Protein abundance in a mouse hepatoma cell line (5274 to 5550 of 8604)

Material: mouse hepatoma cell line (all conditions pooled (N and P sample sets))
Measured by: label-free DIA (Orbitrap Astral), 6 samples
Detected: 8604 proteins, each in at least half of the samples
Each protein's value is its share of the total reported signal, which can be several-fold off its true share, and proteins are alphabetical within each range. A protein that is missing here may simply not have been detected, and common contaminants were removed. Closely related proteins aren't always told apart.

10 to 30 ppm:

| symbol | protein |
| --- | --- |
| 1810030O07Rik | Uncharacterized protein |
| 4933434E20Rik | RIKEN cDNA 4933434E20 gene |
| Aamdc | Mth938 domain-containing protein |
| Abl2 | Tyrosine-protein kinase ABL2 |
| Agl | Glycogen debranching enzyme |
| Ahcyl2 | Putative adenosylhomocysteinase 3 |
| Ahsa2 | Activator of 90 kDa heat shock protein ATPase homolog 2 |
| Aif1l | Allograft inflammatory factor 1-like |
| Akt1s1 | Proline-rich AKT1 substrate 1 |
| Alg10b | Dol-P-Glc:Glc(2)Man(9)GlcNAc(2)-PP-Dol alpha-1,2-glucosyltransferase |
| Alkbh7 | Alpha-ketoglutarate-dependent dioxygenase alkB homolog 7, mitochondrial |
| Anapc16 | Anaphase-promoting complex subunit 16 |
| Ankrd11 | Ankyrin repeat domain-containing protein 11 |
| Antkmt | Adenine nucleotide translocase lysine N-methyltransferase |
| Ap4e1 | AP-4 complex subunit epsilon-1 |
| Aptx | Aprataxin |
| Arhgap11a | Rho GTPase-activating protein 11A |
| Arl6 | ADP-ribosylation factor-like protein 6 |
| Arl6ip6 | ADP-ribosylation factor-like protein 6-interacting protein 6 |
| Asb6 | Ankyrin repeat and SOCS box protein 6 |
| Aspscr1 | Tether containing UBX domain for GLUT4 |
| Atad2b | ATPase family, AAA domain containing 2B |
| Atad5 | ATPase family AAA domain-containing protein 5 |
| Atrn | Attractin |
| Atxn7l1 | Ataxin 7-like 1 |
| B3GNT2 | N-acetyllactosaminide beta-1,3-N-acetylglucosaminyltransferase 2 |
| Bbx | HMG box transcription factor BBX |
| Bcap29 | B-cell receptor-associated protein 29 |
| Bcar3 | Breast cancer anti-estrogen resistance protein 3 homolog |
| Bclaf3 | BCLAF1 and THRAP3 family member 3 |
| Bltp2 | Bridge-like lipid transfer protein family member 2 |
| Bmpr2 | Bone morphogenetic protein receptor type-2 |
| Btg3 | Protein BTG3 |
| Bud23 | 18S rRNA (guanine-N(7))-methyltransferase |
| Camlg | Guided entry of tail-anchored proteins factor CAMLG |
| Capn7 | Calpain-7 |
| Carmil1 | F-actin-uncapping protein LRRC16A |
| Ccdc141 | Coiled-coil domain-containing protein 141 |
| Ccnc | Cyclin-C |
| Cda | Cytidine deaminase |
| Cdkn2b | Cyclin-dependent kinase 4 inhibitor B |
| Cdyl | Chromodomain Y-like protein |
| Cenpb | Major centromere autoantigen B |
| Cep350 | Centrosome-associated protein 350 |
| Chpf2 | Hexosyltransferase |
| Chtf18 | Chromosome transmission fidelity protein 18 homolog |
| Clic3 | Chloride intracellular channel protein 3 |
| Cmip | C-Maf-inducing protein |
| Cntnap1 | Contactin-associated protein 1 |
| Cwf19l2 | CWF19-like protein 2 |
| Cyp7b1 | Cytochrome P450 7B1 |
| Dguok | Deoxyguanosine kinase, mitochondrial |
| Dhrs13 | Dehydrogenase/reductase SDR family member 13 |
| Dnajb9 | DnaJ homolog subfamily B member 9 |
| Dnajc21 | DnaJ homolog subfamily C member 21 |
| Dtx3l | E3 ubiquitin-protein ligase DTX3L |
| Eif4a2 | Eukaryotic initiation factor 4A-II |
| Elf2 | ETS-related transcription factor Elf-2 |
| Elmo3 | Engulfment and cell motility protein 3 |
| Elp2 | Elongator complex protein 2 |
| Eml3 | Echinoderm microtubule-associated protein-like 3 |
| Eps8 | Epidermal growth factor receptor kinase substrate 8 |
| Ercc4 | DNA repair endonuclease XPF |
| Erf | ETS domain-containing transcription factor ERF |
| Esrra | Steroid hormone receptor ERR1 |
| Fads3 | Fatty acid desaturase 3 |
| Fam193b | Protein FAM193B |
| Fbxw11 | F-box/WD repeat-containing protein 11 |
| Filip1l | Filamin A-interacting protein 1-like |
| Fis1 | Mitochondrial fission 1 protein |
| Flywch1 | FLYWCH-type zinc finger-containing protein 1 |
| Fnta | Protein farnesyltransferase/geranylgeranyltransferase type-1 subunit alpha |
| Foxj3 | Forkhead box protein J3 |
| Fra10ac1 | Protein FRA10AC1 homolog |
| Frmd4b | FERM domain-containing protein 4B |
| Frmd6 | FERM domain-containing protein 6 |
| Fst | Follistatin |
| Ftsj1 | tRNA (cytidine(32)/guanosine(34)-2'-O)-methyltransferase |
| Furin | Furin |
| Fxyd5 | FXYD domain-containing ion transport regulator 5 |
| Ggact | Gamma-glutamylaminecyclotransferase |
| Gm55359 | Predicted gene, 55359 |
| Gpank1 | G patch domain and ankyrin repeat-containing protein 1 |
| Gpat3 | Glycerol-3-phosphate acyltransferase 3 |
| Gpr89 | Golgi pH regulator |
| Grk2 | Beta-adrenergic receptor kinase 1 |
| Grk6 | G protein-coupled receptor kinase 6 |
| Gtf2a1 | Transcription initiation factor IIA subunit 1 |
| Gtpbp1 | GTP-binding protein 1 |
| Gtse1 | G2 and S phase-expressed protein 1 |
| Gxylt2 | Glucoside xylosyltransferase 2 |
| H60a | Histocompatibility antigen 60 |
| Haus8 | HAUS augmin-like complex subunit 8 |
| Hbs1l | HBS1-like protein |
| Hectd4 | HECT domain E3 ubiquitin protein ligase 4 |
| Hif1an | Hypoxia-inducible factor 1-alpha inhibitor |
| Hnf1b | Hepatocyte nuclear factor 1-beta |
| Hook2 | Protein Hook homolog 2 |
| Hspbp1 | Hsp70-binding protein 1 |
| Icam1 | Intercellular adhesion molecule 1 |
| Ifnar1 | Interferon alpha/beta receptor 1 |
| Ifrd2 | Interferon-related developmental regulator 2 |
| Ing3 | Inhibitor of growth protein 3 |
| Iqsec1 | IQ motif and SEC7 domain-containing protein 1 |
| Irf2 | Interferon regulatory factor 2 |
| Jag1 | Protein jagged-1 |
| Jtb | Protein JTB |
| Kansl2 | KAT8 regulatory NSL complex subunit 2 |
| Kat2a | Histone acetyltransferase KAT2A |
| Kat6a | Histone acetyltransferase KAT6A |
| Kbtbd2 | Kelch repeat and BTB domain-containing protein 2 |
| Kdm3a | Lysine-specific demethylase 3A |
| Kdm4c | Lysine-specific demethylase 4C |
| Kif14 | Kinesin-like protein KIF14 |
| Klhdc7a | Kelch domain-containing protein 7A |
| Kmt2b | Histone-lysine N-methyltransferase 2B |
| Lage3 | EKC/KEOPS complex subunit Lage3 |
| Lamtor4 | Ragulator complex protein LAMTOR4 |
| Lats1 | Serine/threonine-protein kinase LATS1 |
| Lgalsl | Galectin-related protein |
| Lmtk2 | Serine/threonine-protein kinase LMTK2 |
| Lysmd2 | LysM and putative peptidoglycan-binding domain-containing protein 2 |
| Maea | E3 ubiquitin-protein transferase MAEA |
| Maged1 | Melanoma-associated antigen D1 |
| Map3k5 | Mitogen-activated protein kinase kinase kinase 5 |
| Maskbp3 | Multiple ankyrin repeats single KH domain binding protein 3 |
| Mb21d2 | Nucleotidyltransferase MB21D2 |
| Mblac2 | Acyl-coenzyme A thioesterase MBLAC2 |
| Mcfd2 | Multiple coagulation factor deficiency protein 2 homolog |
| Mcts1 | Malignant T-cell-amplified sequence 1 |
| Mettl26 | Methyltransferase-like 26 |
| Mllt6 | Myeloid/lymphoid or mixed-lineage leukemia |
| Mmaa | Methylmalonic aciduria type A homolog, mitochondrial |
| Mndal | Myeloid cell nuclear differentiation antigen-like protein |
| Mras | Ras-related protein M-Ras |
| Mroh1 | Maestro heat-like repeat-containing protein family member 1 |
| Mrpl51 | Large ribosomal subunit protein mL51 |
| Mrps25 | Small ribosomal subunit protein mS25 |
| Msrb2 | Methionine-R-sulfoxide reductase B2, mitochondrial |
| Msrb3 | Methionine-R-sulfoxide reductase B3, mitochondrial |
| Mtf2 | Metal-response element-binding transcription factor 2 |
| Mtnd4 | NADH-ubiquinone oxidoreductase chain 4 |
| Mycbp2 | E3 ubiquitin-protein ligase MYCBP2 |
| Myh1 | Myosin-1 |
| Myh8 | Myosin-8 |
| Myorg | Myogenesis-regulating glycosidase |
| Nbeal2 | Neurobeachin-like protein 2 |
| Niban1 | Protein Niban 1 |
| Nkapd1 | NKAP domain containing 1 |
| Nle1 | Notchless protein homolog 1 |
| Npdc1 | Neural proliferation differentiation and control protein 1 |
| Nr2c1 | Nuclear receptor subfamily 2 group C member 1 |
| Nudt3 | Diphosphoinositol polyphosphate phosphohydrolase 1 |
| Nxt1 | NTF2-related export protein 1 |
| Ogfod3 | 2-oxoglutarate and iron-dependent oxygenase domain-containing protein 3 |
| Pafah2 | Platelet-activating factor acetylhydrolase 2, cytoplasmic |
| Pctp | Phosphatidylcholine transfer protein |
| Pde4dip | Myomegalin |
| Pdilt | Protein disulfide-isomerase-like protein of the testis |
| Pdp1 | [Pyruvate dehydrogenase [acetyl-transferring]]-phosphatase 1, mitochondrial |
| Pex12 | Peroxisome assembly protein 12 |
| Phc1 | Polyhomeotic-like protein 1 |
| Phf21a | PHD finger protein 21A |
| Pi4k2b | Phosphatidylinositol 4-kinase type 2-beta |
| Pias1 | E3 SUMO-protein ligase PIAS1 |
| Pias4 | E3 SUMO-protein ligase PIAS4 |
| Pigb | GPI alpha-1,2-mannosyltransferase 3 |
| Pigg | GPI ethanolamine phosphate transferase 2 |
| Pigo | GPI ethanolamine phosphate transferase 3, catalytic subunit |
| Pigw | Glucosaminyl-phosphatidylinositol-acyltransferase PIGW |
| Plcg1 | 1-phosphatidylinositol 4,5-bisphosphate phosphodiesterase gamma-1 |
| Plekha1 | Pleckstrin homology domain-containing family A member 1 |
| Polr3b | DNA-directed RNA polymerase III subunit RPC2 |
| Pop4 | Ribonuclease P protein subunit p29 |
| Ppp4r3b | Serine/threonine-protein phosphatase 4 regulatory subunit 3B |
| Psmb8 | Proteasome subunit beta type-8 |
| Pter | N-acetyltaurine hydrolase |
| Ptpn21 | Tyrosine-protein phosphatase non-receptor type 21 |
| Q91Z58 | Uncharacterized protein C6orf132 homolog |
| Q9D7E4 | UPF0449 protein C19orf25 homolog |
| Rasa2 | Ras GTPase-activating protein 2 |
| Rasa3 | Ras GTPase-activating protein 3 |
| Reep4 | Receptor expression-enhancing protein 4 |
| Resf1 | Retroelement silencing factor 1 |
| Rilpl1 | RILP-like protein 1 |
| Rmc1 | Regulator of MON1-CCZ1 complex |
| Rnaseh2a | Ribonuclease H2 subunit A |
| Rnd3 | Rho-related GTP-binding protein RhoE |
| Rnf10 | E3 ubiquitin-protein ligase RNF10 |
| Rpap2 | Putative RNA polymerase II subunit B1 CTD phosphatase Rpap2 |
| Rwdd4 | RWD domain-containing protein 4 |
| Sap30l | Histone deacetylase complex subunit SAP30L |
| Scfd2 | Sec1 family domain-containing protein 2 |
| Scyl3 | Protein-associating with the carboxyl-terminal domain of ezrin |
| Sdad1 | Protein SDA1 homolog |
| Sdc1 | Syndecan-1 |
| Sdc2 | Syndecan-2 |
| Sde2 | Splicing regulator SDE2 |
| Selenoh | Selenoprotein H |
| Selenoo | Protein adenylyltransferase SelO, mitochondrial |
| Sema3b | Semaphorin-3B |
| Sema4a | Semaphorin-4A |
| Sfxn2 | Sideroflexin-2 |
| Sgms1 | Phosphatidylcholine:ceramide cholinephosphotransferase 1 |
| Sgo2a | Shugoshin 2A |
| Shroom3 | Protein Shroom3 |
| Sik2 | Serine/threonine-protein kinase SIK2 |
| Sirt4 | NAD-dependent protein lipoamidase sirtuin-4, mitochondrial |
| Sirt6 | NAD-dependent protein deacylase sirtuin-6 |
| Ska2 | SKA complex subunit 2 |
| Slc25a16 | Solute carrier family 25 member 16 |
| Slc25a33 | Solute carrier family 25 member 33 |
| Slc29a2 | Equilibrative nucleoside transporter 2 |
| Slc43a3 | Equilibrative nucleobase transporter 1 |
| Slc5a3 | Sodium/myo-inositol cotransporter |
| Slco4a1 | Solute carrier organic anion transporter family member 4A1 |
| Smg6 | Telomerase-binding protein EST1A |
| Smyd2 | N-lysine methyltransferase SMYD2 |
| Snx17 | Sorting nexin-17 |
| Spindoc | Spindlin interactor and repressor of chromatin-binding protein |
| Stk25 | Serine/threonine-protein kinase 25 |
| Sult1c2 | Sulfotransferase 1C2 |
| Synrg | Synergin gamma |
| Syvn1 | E3 ubiquitin-protein ligase synoviolin |
| Taf8 | Transcription initiation factor TFIID subunit 8 |
| Tank | TRAF family member-associated NF-kappa-B activator |
| Tatdn2 | TatD DNase domain containing 2 |
| Tbc1d10a | TBC1 domain family member 10A |
| Tbc1d12 | TBC1 domain family member 12 |
| Tbc1d2 | TBC1 domain family member 2A |
| Tbc1d23 | TBC1 domain family member 23 |
| Tcf25 | Ribosome quality control complex subunit TCF25 |
| Tdp1 | Tyrosyl-DNA phosphodiesterase 1 |
| Tecpr1 | Tectonin beta-propeller repeat-containing protein 1 |
| Tex2 | Testis-expressed protein 2 |
| Tfpt | TCF3 fusion partner homolog |
| Tgif1 | Homeobox protein TGIF1 |
| Tmcc1 | Transmembrane and coiled-coil domains protein 1 |
| Tmcc3 | Transmembrane and coiled-coil domain protein 3 |
| Tmem126b | Complex I assembly factor TMEM126B, mitochondrial |
| Tmem177 | Transmembrane protein 177 |
| Tmem230 | Transmembrane protein 230 |
| Tor2a | Torsin-2A |
| Tpmt | Thiopurine S-methyltransferase |
| Trappc2l | Trafficking protein particle complex subunit 2-like protein |
| Ttc27 | Tetratricopeptide repeat protein 27 |
| Tti2 | TELO2-interacting protein 2 |
| Ttn | Titin |
| Ubap1 | Ubiquitin-associated protein 1 |
| Ube2d2 | Ubiquitin-conjugating enzyme E2 D2 |
| Ube2t | Ubiquitin-conjugating enzyme E2 T |
| Ube3c | Ubiquitin-protein ligase E3C |
| Unc93b1 | Protein unc-93 homolog B1 |
| Unk | RING finger protein unkempt homolog |
| Uqcc5 | Ubiquinol-cytochrome c reductase complex assembly factor 5 |
| Usp21 | Ubiquitin carboxyl-terminal hydrolase 21 |
| Usp36 | Ubiquitin carboxyl-terminal hydrolase 36 |
| Usp42 | Ubiquitin carboxyl-terminal hydrolase 42 |
| Uxt | Protein UXT |
| Vangl1 | Vang-like protein 1 |
| Vps72 | Vacuolar protein sorting-associated protein 72 homolog |
| Wdr4 | tRNA (guanine-N(7)-)-methyltransferase non-catalytic subunit WDR4 |
| Wwp2 | NEDD4-like E3 ubiquitin-protein ligase WWP2 |
| Xxylt1 | Xyloside xylosyltransferase 1 |
| Yif1a | Protein YIF1A |
| Yju2b | Probable splicing factor YJU2B |
| Zbtb44 | Zinc finger and BTB domain-containing protein 44 |
| Zbtb45 | Zinc finger and BTB domain-containing protein 45 |
| Zfand2b | AN1-type zinc finger protein 2B |
| Zfp217 | Zinc finger protein 217 |
| Zfp334 | Zinc finger protein 334 |
| Zfp37 | Zinc finger protein 37 |
| Zfp64 | Zinc finger protein 64 |
| Zfyve1 | Zinc finger FYVE domain-containing protein 1 |
| Zmiz1 | Zinc finger MIZ domain-containing protein 1 |
| Znf335 | Zinc finger protein 335 |
| Zwint | Outer kinetochore KNL1 complex subunit ZWINT |